# TOM70 Mitochondrial import receptor subunit TOM70 in Saccharomyces cerevisiae

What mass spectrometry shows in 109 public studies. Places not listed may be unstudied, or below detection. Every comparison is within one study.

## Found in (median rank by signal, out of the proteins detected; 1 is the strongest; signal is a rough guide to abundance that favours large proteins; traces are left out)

  meiotic cells  no. 290 of 2600 (1 study)
  colonies  no. 380 of 2500 (1 study)
  cultured cells  no. 410 of 2800 (89 studies, middle half 300 to 540)

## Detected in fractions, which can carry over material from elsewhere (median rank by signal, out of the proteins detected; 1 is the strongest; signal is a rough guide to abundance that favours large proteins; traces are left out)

  cultured cells, carbonate-washed membranes  no. 14 of 2900 (1 study)
  cultured cells, ER membranes, Elo3 immunoisolation  no. 39 of 2100 (1 study)
  cultured cells, ER membranes, Rtn1 immunoisolation  no. 52 of 1600 (1 study)
  cultured cells, crude membranes  no. 93 of 3500 (1 study)
  cultured cells, mitochondria  no. 82 of 2600 (7 studies, 25 to 200)
  cultured cells, 3,000 g pellet  no. 180 of 3900 (1 study)
  cultured cells, ribosomes  no. 140 of 1900 (1 study)
  cultured cells, nucleus  no. 190 of 3400 (2 studies)
  cultured cells, insoluble fraction  no. 190 of 3000 (2 studies, 140 to 240)
  cultured cells, 1,000 g pellet  no. 240 of 3900 (1 study)
  cultured cells, vacuolar membrane  no. 200 of 2600 (1 study)
  cultured cells, 6,000 g pellet  no. 480 of 4000 (1 study)
  cultured cells, chromatin  no. 590 of 4300 (2 studies, 470 to 710)
  cultured cells, soluble fraction  no. 490 of 2000 (2 studies, 430 to 560)

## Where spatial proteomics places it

  mitochondrion  yeast cells

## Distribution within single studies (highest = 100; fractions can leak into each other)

  fractions of cultured cells: ER membranes, Rtn1 immunoisolation 100, carbonate-washed membranes 71, crude membranes 28, whole 18
  fractions of cultured cells: 3,000 g pellet 100, 1,000 g pellet 71, 6,000 g pellet 26, 12,000 g pellet 2, down to 78,000 g pellet 1

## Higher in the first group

  NatA catalytic subunit (naa10) knockout vs wild type, both in synthetic complete medium at 30 °C, in BY4741 yeast cells: 1.6-fold (n=4)

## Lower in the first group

  46 °C for 10 min vs 25 °C, in soluble fraction of Saccharomyces cerevisiae cultures: 4.3-fold (n=3)
  46 °C for 30 min vs 25 °C, in soluble fraction of Saccharomyces cerevisiae cultures: 3-fold (n=3)
  desiccated and rehydrated soluble fraction vs total lysate, in clarified lysate of Saccharomyces cerevisiae BY4742 cells from log-phase culture: 2.8-fold (n=3)
  37 °C vs 23 °C in wild type, in mitochondria isolated from Saccharomyces cerevisiae YPH499 cells: 1.8-fold (n=4)

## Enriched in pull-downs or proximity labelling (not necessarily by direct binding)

  V5-tagged fmp-named bait pull-down vs empty vector pull-down, in anti-V5 pull-downs from mitochondria of yeast deletion strains (first bait-gene pair, fmp-named): 5.4-fold (n=3)
  His-Hsc82 pull-down vs untagged strain pull-down, in cobalt-affinity pull-downs from UV-irradiated Saccharomyces cerevisiae W303 cells: quantified only in His-Hsc82 WT (n=3)
  Pex3-TurboID pull-down vs control without TurboID, both with 100 µM biotin for 3 h, in streptavidin pull-downs from Saccharomyces cerevisiae cells overexpressing Pex3 under the TEF1 promoter, grown in YPAD with biotin: quantified only in Pex3-TurboID (n=3)
  intermembrane space APEX vs no APEX, wild type, in streptavidin pull-downs of biotinylated proteins from isolated mitochondria of Saccharomyces cerevisiae: 230-fold (n=4)

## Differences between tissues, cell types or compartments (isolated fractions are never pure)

  pellet vs supernatant fraction, unstressed, in high-speed sedimentation fractions of cross-linked lysate of Saccharomyces cerevisiae cells expressing Myc-tagged Tpk3: 5.7-fold lower (n=3)
  Elo3-isolated ER membranes vs whole cell lysate, in Saccharomyces cerevisiae cells expressing Elo3 bait grown in SCD complete medium: 6.1-fold higher (n=3)
  Rtn1-isolated ER membranes vs whole cell lysate, in Saccharomyces cerevisiae cells expressing Rtn1 bait grown in SCD complete medium: 6-fold higher (n=3)

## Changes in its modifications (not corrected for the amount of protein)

  S77 phosphorylation (P07213): nitrogen starvation vs exponential growth, wild type, in Saccharomyces cerevisiae wild-type cells grown in synthetic dextrose complete medium: 2.5-fold higher (n=6)
  S78 phosphorylation (P07213): nitrogen starvation vs exponential growth, wild type, in Saccharomyces cerevisiae wild-type cells grown in synthetic dextrose complete medium: 2.6-fold higher (n=6)
  T228 phosphorylation (P07213): rapamycin for 1 h vs untreated, in npr1 deletion cells, in Saccharomyces cerevisiae cells grown in synthetic dextrose complete medium: 2-fold higher (n=3)
  T228 and/or T232 phosphorylation (P07213): heat shock vs exponential growth, both untreated, in Saccharomyces cerevisiae cells grown in SD medium: quantified only in heat shock untreated (n=3)
  T232 phosphorylation (P07213): rim15 deletion vs wild type, both treated with rapamycin for 1 h, in Saccharomyces cerevisiae cells grown in synthetic dextrose complete medium: 3.6-fold higher (n=3)